BCLAF1 – BCL2 associated transcription factor 1, Gallus gallus [A0A1D5PC74]

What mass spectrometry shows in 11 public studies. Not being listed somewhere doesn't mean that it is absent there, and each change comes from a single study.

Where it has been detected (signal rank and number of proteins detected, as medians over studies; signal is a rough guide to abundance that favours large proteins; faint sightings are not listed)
- bursa of Fabricius (Gallus gallus with Reticuloendotheliosis virus) | #300 of 5600 (1 study)
- embryonic fibroblasts | #460 of 2300 (1 study)
- DT40 cells | #940 of 6100 (1 study)
- chondrogenic micromass culture | #1100 of 5900 (1 study)
- brain | #1300 of 6300 (1 study)
- midbrain | #1600 of 5800 (1 study)
- liver | #3400 of 5300 (1 study)

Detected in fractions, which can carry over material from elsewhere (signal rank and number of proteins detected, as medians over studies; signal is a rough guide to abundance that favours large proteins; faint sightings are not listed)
- cultured cells, chromosome scaffold | #72 of 300 (1 study)
- DT40 cells, chromatin | #770 of 4200 (1 study)

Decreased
- day 15 vs day 1 of chondrogenic culture, in chondrogenic micromass cultures from chicken embryonic limb bud chondroprogenitor cells: 2.5-fold (n=3)
- day 6 vs day 1 of chondrogenic culture, in chondrogenic micromass cultures from chicken embryonic limb bud chondroprogenitor cells: 2.4-fold (n=3)

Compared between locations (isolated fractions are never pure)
- migrasomes (collagen) vs cell body, in Gallus gallus embryo cells: 4.1-fold lower (n=3)
- migrasomes (trypsin) vs cell body, in Gallus gallus embryo cells: 4.4-fold lower (n=2)

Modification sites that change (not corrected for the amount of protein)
- S178 phosphorylation (A0A1D5PC74): 4 h incubation at 37.8 °C vs diapause, in chicken embryos (blastoderm): 1.8-fold higher (n=3)
- S496 phosphorylation (A0A1D5PC74): 4 h incubation at 37.8 °C vs diapause, in chicken embryos (blastoderm): 1.7-fold higher (n=3)
- S512 phosphorylation (A0A1D5PC74): 4 h incubation at 37.8 °C vs diapause, in chicken embryos (blastoderm): 1.6-fold higher (n=3)
- S531 phosphorylation (A0A1D5PC74): diapause (cold storage at 16 °C for about a week) vs fresh, in chicken embryos (blastoderm): 1.6-fold lower (n=3)
- S531 phosphorylation (A0A1D5PC74): 4 h incubation at 37.8 °C vs diapause, in chicken embryos (blastoderm): 2.4-fold higher (n=3)